# Cell-surface glycoproteins of the human SEM B-ALL line (rows 1–236 of 2368)

SEM is a B-cell acute lymphoblastic leukaemia line carrying the MLL-AF4 (KMT2A-AFF1) fusion. Live cells had surface glycans oxidised and tagged with biocytin hydrazide, and the tagged proteins were pulled down on neutravidin beads for on-bead digestion and label-free mass spectrometry. The study sought surface antigens for CAR-T therapy in MLL-rearranged B-ALL.

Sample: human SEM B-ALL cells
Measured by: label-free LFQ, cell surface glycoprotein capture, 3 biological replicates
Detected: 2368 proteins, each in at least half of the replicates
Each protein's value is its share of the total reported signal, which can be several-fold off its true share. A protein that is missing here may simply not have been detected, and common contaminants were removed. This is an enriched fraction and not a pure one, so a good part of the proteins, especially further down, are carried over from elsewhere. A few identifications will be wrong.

1. Amino acid transporter heavy chain SLC3A2 (SLC3A2) [P08195]: 5.9%, annotated in: apical cell membrane and cell membrane
2. Receptor-type tyrosine-protein kinase FLT3 (FLT3) [P36888]: 4.2%, annotated in: membrane and endoplasmic reticulum
3. Leukosialin (SPN) [P16150]: 2.8%, annotated in: membrane and cell projection
4. Receptor-type tyrosine-protein phosphatase C (PTPRC) [P08575]: 2.6%, annotated in: cell membrane and membrane raft
5. Sodium/potassium-transporting ATPase subunit beta-3 (ATP1B3) [P54709]: 2.2%, annotated in: apical cell membrane and basolateral cell membrane
6. Sodium/potassium-transporting ATPase subunit alpha-1 (ATP1A1) [P05023]: 2%, annotated in: cell membrane and basolateral cell membrane
7. Tubulin alpha-1B chain (TUBA1B) [P68363]: 1.8%, annotated in: cytoplasm and cytoskeleton
8. Tubulin beta-4B chain (TUBB4B) [P68371]: 1.7%, annotated in: cytoplasm and cytoskeleton
9. Integrin beta-1 (ITGB1) [P05556]: 1.4%, annotated in: cell membrane and cell projection
10. Neutral amino acid transporter B(0) (SLC1A5) [Q15758]: 1.3%, annotated in: cell membrane and melanosome
11. Histone H4 (H4C1) [P62805]: 1.3%, annotated in: nucleus and chromosome
12. Basigin (BSG) [P35613]: 1.2%, annotated in: melanosome and cell membrane
13. Integrin alpha-4 (ITGA4) [P13612]: 1.1%, annotated in: membrane
14. HLA class I histocompatibility antigen, B alpha chain (HLA-B) [P01889]: 1.1%, annotated in: cell membrane and endoplasmic reticulum
15. Transferrin receptor protein 1 (TFRC) [P02786]: 1.1%, annotated in: cell membrane and melanosome
16. CD44 antigen (CD44) [P16070]: 1%, annotated in: cell membrane and cell projection
17. Large neutral amino acids transporter small subunit 1 (SLC7A5) [Q01650]: 0.98%, annotated in: apical cell membrane and cell membrane
18. B-lymphocyte antigen CD19 (CD19) [P15391]: 0.97%, annotated in: cell membrane and membrane raft
19. Prominin-1 (PROM1) [O43490]: 0.94%, annotated in: apical cell membrane and cell projection
20. HLA class I histocompatibility antigen, A alpha chain (HLA-A) [P04439]: 0.89%, annotated in: cell membrane and endoplasmic reticulum
21. Integrin alpha-L (ITGAL) [P20701]: 0.76%, annotated in: cell membrane
22. Solute carrier family 12 member 2 (SLC12A2) [P55011]: 0.67%, annotated in: basolateral cell membrane
23. Plexin-B2 (PLXNB2) [O15031]: 0.66%, annotated in: cell membrane
24. CD166 antigen (ALCAM) [Q13740]: 0.64%, annotated in: cell membrane and cell projection
25. Sodium bicarbonate cotransporter 3 (SLC4A7) [Q9Y6M7]: 0.6%, annotated in: basolateral cell membrane and apical cell membrane
26. DNA-dependent protein kinase catalytic subunit (PRKDC) [P78527]: 0.59%, annotated in: nucleus and nucleolus
27. Roundabout homolog 1 (ROBO1) [Q9Y6N7]: 0.58%, annotated in: cell membrane and cell projection
28. Histone H2B type 1-M (H2BC14/H2BC15/H2BC9/…) [Q99879]: 0.52%, annotated in: nucleus and chromosome
29. Platelet endothelial cell adhesion molecule (PECAM1) [P16284]: 0.51%, annotated in: cell membrane and membrane raft
30. Signaling threshold-regulating transmembrane adapter 1 (SIT1) [Q9Y3P8]: 0.51%, annotated in: cell membrane
31. Ubiquitin-ribosomal protein eS31 fusion protein (RPS27A/UBB/UBC) [P62979]: 0.51%, annotated in: cytoplasm and nucleus
32. Neuroligin-4, X-linked (NLGN4X/NLGN4Y) [Q8N0W4]: 0.5%, annotated in: cell membrane and postsynaptic density membrane
33. Beta-2-microglobulin (B2M) [P61769]: 0.5%, annotated in: secreted and cell surface
34. Equilibrative nucleobase transporter 1 (SLC43A3) [Q8NBI5]: 0.48%, annotated in: basolateral cell membrane
35. Myosin-9 (MYH9) [P35579]: 0.48%, annotated in: cytoplasm and cytoskeleton
36. Small ribosomal subunit protein uS3 (RPS3) [P23396]: 0.48%, annotated in: cytoplasm and nucleus
37. Small ribosomal subunit protein uS4 (RPS9) [P46781]: 0.45%, annotated in: cytoplasm and nucleus
38. Receptor-type tyrosine-protein phosphatase alpha (PTPRA) [P18433]: 0.44%, annotated in: cell membrane and cell junction
39. Actin, cytoplasmic 2 (ACTG1) [P63261]: 0.44%, annotated in: cytoplasm and cytoskeleton
40. Intercellular adhesion molecule 2 (ICAM2) [P13598]: 0.43%, annotated in: membrane and cell projection
41. Tubulin beta chain (TUBB) [P07437]: 0.43%, annotated in: cytoplasm and cytoskeleton
42. Integrin beta-2 (ITGB2) [P05107]: 0.42%, annotated in: cell membrane and membrane raft
43. Elongation factor 1-alpha 1 (EEF1A1/EEF1A1P5) [P68104]: 0.4%, annotated in: cytoplasm and nucleus
44. Aminopeptidase N (ANPEP) [P15144]: 0.4%, annotated in: cell membrane
45. Multidrug resistance-associated protein 1 (ABCC1) [P33527]: 0.4%, annotated in: cell membrane and basolateral cell membrane
46. Heterogeneous nuclear ribonucleoprotein U (HNRNPU) [Q00839]: 0.39%, annotated in: nucleus and chromosome
47. Adhesion G protein-coupled receptor L3 (ADGRL3) [Q9HAR2]: 0.39%, annotated in: cell membrane and postsynaptic cell membrane
48. Vimentin (VIM) [P08670]: 0.38%, annotated in: cytoplasm and cytoskeleton
49. Histone H2A type 2-C (H2AC20/H2AC18/H2AC14/…) [Q16777]: 0.38%, annotated in: nucleus and chromosome
50. Neutral amino acid transporter A (SLC1A4) [P43007]: 0.38%, annotated in: membrane and melanosome
51. GTP-binding nuclear protein Ran (RAN) [P62826]: 0.36%, annotated in: nucleus and cytoplasm
52. Heat shock cognate 71 kDa protein (HSPA8) [P11142]: 0.32%, annotated in: cytoplasm and melanosome
53. Platelet-derived growth factor receptor beta (PDGFRB) [P09619]: 0.31%, annotated in: cell membrane and cytoplasmic vesicle
54. Insulin receptor (INSR) [P06213]: 0.3%, annotated in: cell membrane and late endosome
55. ATP synthase F(1) complex subunit alpha, mitochondrial (ATP5F1A) [P25705]: 0.3%, annotated in: mitochondrion and cell membrane
56. ATP-binding cassette sub-family C member 4 (ABCC4) [O15439]: 0.3%, annotated in: basolateral cell membrane and apical cell membrane
57. Propionyl-CoA carboxylase alpha chain, mitochondrial (PCCA) [P05165]: 0.3%, annotated in: mitochondrion
58. Integrin alpha-2 (ITGA2) [P17301]: 0.29%, annotated in: membrane
59. Leukocyte surface antigen CD47 (CD47) [Q08722]: 0.29%, annotated in: cell membrane
60. Plexin-C1 (PLXNC1) [O60486]: 0.27%, annotated in: membrane
61. Intercellular adhesion molecule 1 (ICAM1) [P05362]: 0.27%, annotated in: membrane
62. Small ribosomal subunit protein uS17 (RPS11) [P62280]: 0.27%, annotated in: cytoplasm and nucleus
63. Endoplasmin (HSP90B1) [P14625]: 0.26%, annotated in: endoplasmic reticulum and sarcoplasmic reticulum lumen
64. Anion exchange protein 2 (SLC4A2) [P04920]: 0.26%, annotated in: apical cell membrane and basolateral cell membrane
65. Heat shock protein HSP 90-beta (HSP90AB1) [P08238]: 0.26%, annotated in: cytoplasm and melanosome
66. Inactive tyrosine-protein kinase 7 (PTK7) [Q13308]: 0.26%, annotated in: membrane and cell junction
67. Large ribosomal subunit protein uL16 (RPL10) [P27635]: 0.26%, annotated in: cytoplasm
68. Integrin alpha-5 (ITGA5) [P08648]: 0.25%, annotated in: cell membrane and cell junction
69. Intercellular adhesion molecule 3 (ICAM3) [P32942]: 0.25%, annotated in: membrane
70. ADP/ATP translocase 3 (SLC25A6) [P12236]: 0.25%, annotated in: mitochondrion and membrane
71. Disintegrin and metalloproteinase domain-containing protein 10 (ADAM10) [O14672]: 0.24%, annotated in: cell membrane and Golgi
72. Protein disulfide-isomerase A3 (PDIA3) [P30101]: 0.24%, annotated in: endoplasmic reticulum and melanosome
73. DNA topoisomerase 2-beta (TOP2B) [Q02880]: 0.24%, annotated in: nucleus and nucleolus
74. Histone H3.2 (H3C15) [Q71DI3]: 0.23%, annotated in: nucleus and chromosome
75. HLA class I histocompatibility antigen, alpha chain G (HLA-G) [P17693]: 0.22%, annotated in: cell membrane and endoplasmic reticulum
76. 60 kDa heat shock protein, mitochondrial (HSPD1) [P10809]: 0.22%, annotated in: mitochondrion
77. Adhesion G protein-coupled receptor E5 (ADGRE5) [P48960]: 0.22%, annotated in: cell membrane and secreted
78. CD99 antigen (CD99) [P14209]: 0.21%, annotated in: membrane
79. Elongation factor Tu, mitochondrial (TUFM) [P49411]: 0.21%, annotated in: mitochondrion
80. Large ribosomal subunit protein eL13 (RPL13) [P26373]: 0.21%, annotated in: cytoplasm
81. Equilibrative nucleoside transporter 1 (SLC29A1) [Q99808]: 0.2%, annotated in: basolateral cell membrane and apical cell membrane
82. Glutamate dehydrogenase 1, mitochondrial (GLUD1/GLUD2) [P00367]: 0.2%, annotated in: mitochondrion and endoplasmic reticulum
83. Dystroglycan 1 (DAG1) [Q14118]: 0.2%, annotated in: secreted and extracellular space
84. Thyrotropin-releasing hormone-degrading ectoenzyme (TRHDE) [Q9UKU6]: 0.2%, annotated in: membrane
85. Endoplasmic reticulum chaperone BiP (HSPA5) [P11021]: 0.2%, annotated in: endoplasmic reticulum and melanosome
86. Ras-specific guanine nucleotide-releasing factor RalGPS2 (RALGPS2) [Q86X27]: 0.2%, annotated in: cytoplasm and cell membrane
87. Small ribosomal subunit protein uS5 (RPS2) [P15880]: 0.19%, annotated in: cytoplasm and nucleus
88. Metal transporter CNNM3 (CNNM3) [Q8NE01]: 0.19%, annotated in: cell membrane
89. Large ribosomal subunit protein uL4 (RPL4) [P36578]: 0.18%, annotated in: cytoplasm
90. Junctional adhesion molecule A (F11R) [Q9Y624]: 0.18%, annotated in: cell junction and tight junction
91. Leucyl-cystinyl aminopeptidase (LNPEP) [Q9UIQ6]: 0.18%, annotated in: cell membrane and secreted
92. Embigin (EMB) [Q6PCB8]: 0.18%, annotated in: cell membrane and synapse
93. Neuroplastin (NPTN) [Q9Y639]: 0.18%, annotated in: cell membrane and postsynaptic density
94. Sodium-coupled neutral amino acid transporter 5 (SLC38A5) [Q8WUX1]: 0.17%, annotated in: cell membrane
95. Small ribosomal subunit protein eS1 (RPS3A) [P61247]: 0.17%, annotated in: cytoplasm and nucleus
96. Propionyl-CoA carboxylase beta chain, mitochondrial (PCCB) [P05166]: 0.17%, annotated in: mitochondrion
97. Immunoglobulin superfamily member 8 (IGSF8) [Q969P0]: 0.17%, annotated in: cell membrane
98. B-cell differentiation antigen CD72 (CD72) [P21854]: 0.17%, annotated in: membrane
99. DNA replication licensing factor MCM7 (MCM7) [P33993]: 0.17%, annotated in: nucleus and chromosome
100. Peroxiredoxin-1 (PRDX1) [Q06830]: 0.17%, annotated in: cytoplasm and melanosome
101. Immunoglobulin superfamily member 3 (IGSF3) [O75054]: 0.17%, annotated in: membrane
102. HLA class II histocompatibility antigen, DR alpha chain (HLA-DRA) [P01903]: 0.16%, annotated in: cell membrane and endoplasmic reticulum
103. Insulin-like growth factor 1 receptor (IGF1R) [P08069]: 0.16%, annotated in: cell membrane
104. Integrin beta-7 (ITGB7) [P26010]: 0.16%, annotated in: cell membrane
105. Large ribosomal subunit protein uL14 (RPL23) [P62829]: 0.16%, annotated in: cytoplasm
106. Cationic amino acid transporter 2 (SLC7A2) [P52569]: 0.16%, annotated in: cell membrane
107. Anoctamin-6 (ANO6) [Q4KMQ2]: 0.16%, annotated in: cell membrane
108. Large ribosomal subunit protein eL28 (RPL28) [P46779]: 0.16%, annotated in: cytoplasm
109. Cell cycle control protein 50A (TMEM30A) [Q9NV96]: 0.16%, annotated in: membrane and cell membrane
110. Semaphorin-4D (SEMA4D) [Q92854]: 0.16%, annotated in: cell membrane
111. Integrin beta-5 (ITGB5) [P18084]: 0.16%, annotated in: cell membrane
112. C-X-C chemokine receptor type 4 (CXCR4) [P61073]: 0.16%, annotated in: cell membrane and cell junction
113. Nectin-3 (NECTIN3) [Q9NQS3]: 0.15%, annotated in: cell membrane and postsynaptic cell membrane
114. Dolichyl-diphosphooligosaccharide--protein glycosyltransferase subunit 1 (RPN1) [P04843]: 0.15%, annotated in: endoplasmic reticulum and melanosome
115. Large ribosomal subunit protein uL22 (RPL17) [P18621]: 0.15%, annotated in: cytoplasm
116. Small ribosomal subunit protein uS11 (RPS14) [P62263]: 0.15%, annotated in: cytoplasm and nucleus
117. Small ribosomal subunit protein eS6 (RPS6) [P62753]: 0.15%, annotated in: cytoplasm and nucleus
118. Cytochrome b-c1 complex subunit 2, mitochondrial (UQCRC2) [P22695]: 0.15%, annotated in: mitochondrion
119. Large ribosomal subunit protein eL24 (RPL24) [P83731]: 0.15%, annotated in: cytoplasm
120. Poly [ADP-ribose] polymerase 1 (PARP1) [P09874]: 0.15%, annotated in: chromosome and nucleus
121. B-cell receptor CD22 (CD22) [P20273]: 0.14%, annotated in: cell membrane
122. Solute carrier family 2, facilitated glucose transporter member 1 (SLC2A1) [P11166]: 0.14%, annotated in: cell membrane and melanosome
123. Integrin alpha-V (ITGAV) [P06756]: 0.14%, annotated in: cell membrane and cell junction
124. Choline transporter-like protein 2 (SLC44A2) [Q8IWA5]: 0.14%, annotated in: cell membrane and mitochondrion
125. Histone-lysine N-methyltransferase 2C (KMT2C) [Q8NEZ4]: 0.14%, annotated in: nucleus
126. Tyrosine-protein phosphatase non-receptor type 6 (PTPN6) [P29350]: 0.14%, annotated in: cytoplasm and nucleus
127. Junction plakoglobin (JUP) [P14923]: 0.14%, annotated in: cell junction and adherens junction
128. Receptor-type tyrosine-protein phosphatase gamma (PTPRG) [P23470]: 0.14%, annotated in: membrane
129. C-type mannose receptor 2 (MRC2) [Q9UBG0]: 0.14%, annotated in: membrane
130. Pyruvate kinase PKM (PKM) [P14618]: 0.13%, annotated in: cytoplasm and nucleus
131. Volume-regulated anion channel subunit LRRC8C (LRRC8C) [Q8TDW0]: 0.13%, annotated in: cell membrane and endoplasmic reticulum
132. Small ribosomal subunit protein uS12 (RPS23) [P62266]: 0.13%, annotated in: cytoplasm and cytosol
133. Nuclear mitotic apparatus protein 1 (NUMA1) [Q14980]: 0.13%, annotated in: nucleus and nucleoplasm
134. ADP-ribosyl cyclase/cyclic ADP-ribose hydrolase 1 (CD38) [P28907]: 0.13%, annotated in: cell surface and membrane
135. Scavenger receptor class B member 1 (SCARB1) [Q8WTV0]: 0.13%, annotated in: cell membrane and membrane
136. Stress-70 protein, mitochondrial (HSPA9) [P38646]: 0.13%, annotated in: mitochondrion and nucleus
137. Lymphocyte antigen 75 (LY75) [O60449]: 0.13%, annotated in: membrane
138. Phospholipid-transporting ATPase IG (ATP11C) [Q8NB49]: 0.13%, annotated in: cell membrane and endoplasmic reticulum
139. Nectin-1 (NECTIN1) [Q15223]: 0.13%, annotated in: cell membrane and cell junction
140. Myelin protein zero-like protein 1 (MPZL1) [O95297]: 0.12%, annotated in: membrane
141. Heat shock protein beta-1 (HSPB1) [P04792]: 0.12%, annotated in: cytoplasm and nucleus
142. Large ribosomal subunit protein uL5 (RPL11) [P62913]: 0.12%, annotated in: nucleus and nucleolus
143. Small ribosomal subunit protein uS8 (RPS15A) [P62244]: 0.12%, annotated in: cytoplasm and nucleus
144. Tyrosine-protein phosphatase non-receptor type 11 (PTPN11) [Q06124]: 0.12%, annotated in: cytoplasm and nucleus
145. Protein EVI2B (EVI2B) [P34910]: 0.12%, annotated in: membrane
146. Galectin-1 (LGALS1) [P09382]: 0.12%, annotated in: secreted and extracellular space
147. Piezo-type mechanosensitive ion channel component 1 (PIEZO1) [Q92508]: 0.11%, annotated in: endoplasmic reticulum and cell membrane
148. Membrane cofactor protein (CD46) [P15529]: 0.11%, annotated in: cytoplasmic vesicle and secretory vesicle
149. Prohibitin-2 (PHB2) [Q99623]: 0.11%, annotated in: mitochondrion and cytoplasm
150. ADP/ATP translocase 2 (SLC25A5) [P05141]: 0.11%, annotated in: mitochondrion and membrane
151. Signaling lymphocytic activation molecule (SLAMF1) [Q13291]: 0.11%, annotated in: cell membrane and secreted
152. HLA class II histocompatibility antigen, DRB1 beta chain (HLA-DRB1) [P01911]: 0.11%, annotated in: cell membrane and endoplasmic reticulum
153. Solute carrier family 12 member 7 (SLC12A7) [Q9Y666]: 0.11%, annotated in: cell membrane
154. Calnexin (CANX) [P27824]: 0.1%, annotated in: endoplasmic reticulum and mitochondrion
155. Cationic amino acid transporter 3 (SLC7A3) [Q8WY07]: 0.1%, annotated in: cell membrane
156. D-3-phosphoglycerate dehydrogenase (PHGDH) [O43175]: 0.1%
157. Prohibitin 1 (PHB1) [P35232]: 0.1%, annotated in: mitochondrion and nucleus
158. SWI/SNF-related matrix-associated actin-dependent regulator of chromatin subfamily A member 5 (SMARCA5) [O60264]: 0.099%, annotated in: nucleus and chromosome
159. Neutral alpha-glucosidase AB (GANAB) [Q14697]: 0.098%, annotated in: endoplasmic reticulum and Golgi
160. Cytoplasmic dynein 1 heavy chain 1 (DYNC1H1) [Q14204]: 0.097%, annotated in: cytoplasm and cytoskeleton
161. Trophoblast glycoprotein (TPBG) [Q13641]: 0.096%, annotated in: cell membrane
162. Proliferation marker protein Ki-67 (MKI67) [P46013]: 0.096%, annotated in: chromosome and nucleus
163. Leukocyte surface antigen CD53 (CD53) [P19397]: 0.096%, annotated in: cell membrane and cell junction
164. Cation-independent mannose-6-phosphate receptor (IGF2R) [P11717]: 0.094%, annotated in: Golgi and endosome membrane
165. Volume-regulated anion channel subunit LRRC8D (LRRC8D) [Q7L1W4]: 0.094%, annotated in: cell membrane and endoplasmic reticulum
166. T-cell surface protein tactile (CD96) [P40200]: 0.092%, annotated in: membrane
167. Glycophorin-C (GYPC) [P04921]: 0.092%, annotated in: cell membrane
168. DNA topoisomerase 2-alpha (TOP2A) [P11388]: 0.09%, annotated in: cytoplasm and nucleus
169. Cadherin-2 (CDH2) [P19022]: 0.09%, annotated in: cell membrane and sarcolemma
170. HLA class II histocompatibility antigen gamma chain (CD74) [P04233]: 0.088%, annotated in: cell membrane and endoplasmic reticulum
171. Zinc transporter ZIP10 (SLC39A10) [Q9ULF5]: 0.088%, annotated in: cell membrane and apical cell membrane
172. Y+L amino acid transporter 2 (SLC7A6) [Q92536]: 0.087%, annotated in: cell membrane
173. Zinc transporter ZIP6 (SLC39A6) [Q13433]: 0.087%, annotated in: cell membrane and cell projection
174. MICOS complex subunit MIC60 (IMMT) [Q16891]: 0.084%, annotated in: mitochondrion
175. Receptor-type tyrosine-protein phosphatase eta (PTPRJ) [Q12913]: 0.084%, annotated in: cell membrane and cell projection
176. Large ribosomal subunit protein uL15 (RPL27A) [P46776]: 0.084%, annotated in: cytoplasm
177. Monocarboxylate transporter 1 (SLC16A1) [P53985]: 0.083%, annotated in: cell membrane and basolateral cell membrane
178. CD99 antigen-like protein 2 (CD99L2) [Q8TCZ2]: 0.083%, annotated in: cell membrane and cell junction
179. Desmoglein-2 (DSG2) [Q14126]: 0.083%, annotated in: cell membrane and cell junction
180. Adenylate cyclase type 6 (ADCY6) [O43306]: 0.082%, annotated in: cell membrane and cell projection
181. Lymphocyte function-associated antigen 3 (CD58) [P19256]: 0.082%, annotated in: cell membrane
182. Protein FAM234A (FAM234A) [Q9H0X4]: 0.081%, annotated in: membrane
183. Neogenin (NEO1) [Q92859]: 0.081%, annotated in: cell membrane
184. Sodium/hydrogen exchanger 1 (SLC9A1) [P19634]: 0.079%, annotated in: cell membrane and basolateral cell membrane
185. Large ribosomal subunit protein eL8 (RPL7A) [P62424]: 0.075%, annotated in: cytoplasm
186. Large ribosomal subunit protein uL24 (RPL26) [P61254]: 0.074%, annotated in: cytoplasm
187. Large ribosomal subunit protein eL21 (RPL21) [P46778]: 0.074%, annotated in: cytoplasm and cytosol
188. Transient receptor potential cation channel subfamily M member 7 (TRPM7) [Q96QT4]: 0.073%, annotated in: cell membrane and cytoplasmic vesicle membrane
189. P2Y purinoceptor 11 (P2RY11) [Q96G91]: 0.072%, annotated in: cell membrane
190. Heterogeneous nuclear ribonucleoprotein M (HNRNPM) [P52272]: 0.072%, annotated in: nucleus and nucleolus
191. Guanine nucleotide-binding protein G(i) subunit alpha-2 (GNAI2) [P04899]: 0.07%, annotated in: cytoplasm and cytoskeleton
192. ATP synthase F(1) complex subunit beta, mitochondrial (ATP5F1B) [P06576]: 0.07%, annotated in: mitochondrion
193. Sodium-dependent phosphate transporter 1 (SLC20A1) [Q8WUM9]: 0.069%, annotated in: cell membrane
194. Heat shock protein HSP 90-alpha (HSP90AA1) [P07900]: 0.068%, annotated in: nucleus and cytoplasm
195. Small ribosomal subunit protein uS9 (RPS16) [P62249]: 0.068%, annotated in: cytoplasm and nucleus
196. Sodium-coupled neutral amino acid symporter 2 (SLC38A2) [Q96QD8]: 0.068%, annotated in: cell membrane
197. Nucleolar protein 56 (NOP56) [O00567]: 0.068%, annotated in: nucleus and nucleolus
198. Lamin-B1 (LMNB1) [P20700]: 0.068%, annotated in: nucleus
199. Proton-coupled zinc antiporter SLC30A1 (SLC30A1) [Q9Y6M5]: 0.067%, annotated in: cell membrane and basolateral cell membrane
200. Butyrophilin subfamily 3 member A3 (BTN3A3) [O00478]: 0.067%, annotated in: cell membrane
201. Volume-regulated anion channel subunit LRRC8A (LRRC8A) [Q8IWT6]: 0.067%, annotated in: cell membrane and lysosome
202. Leucine-rich PPR motif-containing protein, mitochondrial (LRPPRC) [P42704]: 0.066%, annotated in: mitochondrion and nucleus
203. PAN2-PAN3 deadenylation complex subunit PAN3 (PAN3) [Q58A45]: 0.065%, annotated in: cytoplasm and p-body
204. Glyceraldehyde-3-phosphate dehydrogenase (GAPDH) [P04406]: 0.064%, annotated in: cytoplasm and cytosol
205. Ras-related C3 botulinum toxin substrate 2 (RAC2) [P15153]: 0.064%, annotated in: cytoplasm
206. Small ribosomal subunit protein eS26 (RPS26/RPS26P11) [P62854]: 0.064%, annotated in: cytoplasm and cytosol
207. Large ribosomal subunit protein eL19 (RPL19) [P84098]: 0.063%, annotated in: cytoplasm
208. Heterogeneous nuclear ribonucleoprotein H (HNRNPH1) [P31943]: 0.063%, annotated in: nucleus and nucleoplasm
209. CD70 antigen (CD70) [P32970]: 0.062%, annotated in: cell membrane
210. Bifunctional glutamate/proline--tRNA ligase (EPRS1) [P07814]: 0.062%, annotated in: cytoplasm and cytosol
211. Hypoxia up-regulated protein 1 (HYOU1) [Q9Y4L1]: 0.061%, annotated in: endoplasmic reticulum
212. Small ribosomal subunit protein eS27 (RPS27) [P42677]: 0.061%, annotated in: cytoplasm and nucleus
213. Histone H1.2 (H1-2) [P16403]: 0.06%, annotated in: nucleus and chromosome
214. Sodium-coupled neutral amino acid symporter 1 (SLC38A1) [Q9H2H9]: 0.06%, annotated in: cell membrane
215. High affinity cationic amino acid transporter 1 (SLC7A1) [P30825]: 0.059%, annotated in: cell membrane
216. ATP synthase F(1) complex subunit gamma, mitochondrial (ATP5F1C) [P36542]: 0.059%, annotated in: mitochondrion
217. Tyrosine-protein kinase BAZ1B (BAZ1B) [Q9UIG0]: 0.058%, annotated in: nucleus
218. Elongation factor 2 (EEF2) [P13639]: 0.058%, annotated in: cytoplasm and nucleus
219. HLA class I histocompatibility antigen, C alpha chain (HLA-C) [P10321]: 0.058%, annotated in: cell membrane and endoplasmic reticulum
220. Ubiquitin carboxyl-terminal hydrolase 34 (USP34) [Q70CQ2]: 0.057%
221. Chromodomain-helicase-DNA-binding protein 4 (CHD4) [Q14839]: 0.057%, annotated in: nucleus and cytoplasm
222. Large ribosomal subunit protein eL43 (RPL37A) [P61513]: 0.057%, annotated in: cytoplasm
223. Nucleophosmin (NPM1) [P06748]: 0.055%, annotated in: nucleus and nucleolus
224. Protein disulfide-isomerase (P4HB) [P07237]: 0.055%, annotated in: endoplasmic reticulum and melanosome
225. Large ribosomal subunit protein P2 (RPLP2) [P05387]: 0.055%
226. Large neutral amino acids transporter small subunit 3 (SLC43A1) [O75387]: 0.055%, annotated in: cell membrane and apical cell membrane
227. Transcription intermediary factor 1-beta (TRIM28) [Q13263]: 0.054%, annotated in: nucleus
228. Transmembrane protein 94 (TMEM94) [Q12767]: 0.054%, annotated in: endoplasmic reticulum
229. Nucleolar protein 58 (NOP58) [Q9Y2X3]: 0.054%, annotated in: nucleus and nucleolus
230. Plexin-A1 (PLXNA1) [Q9UIW2]: 0.054%, annotated in: cell membrane
231. Pre-mRNA-processing-splicing factor 8 (PRPF8) [Q6P2Q9]: 0.053%, annotated in: nucleus
232. Small ribosomal subunit protein eS24 (RPS24) [P62847]: 0.053%, annotated in: cytoplasm and nucleus
233. Tetraspanin-14 (TSPAN14) [Q8NG11]: 0.053%, annotated in: cell membrane
234. Non-selective voltage-gated ion channel VDAC2 (VDAC2) [P45880]: 0.052%, annotated in: mitochondrion and membrane
235. Inositol 1,4,5-triphosphate receptor associated 2 (IRAG2) [Q12912]: 0.052%, annotated in: cytoplasm and endoplasmic reticulum
236. S-geranylgeranyl-glutathione receptor P2RY8 (P2RY8) [Q86VZ1]: 0.051%, annotated in: cell membrane

FLT3 ranks second, in line with the FLT3 overexpression known for MLL-rearranged leukaemias. The stem-cell marker prominin-1 (CD133) is also prominent, alongside CD19 and CD43 (SPN). Neural-type molecules such as synaptotagmin-1, neuroligin-4 and ROBO1 are detected at notable levels.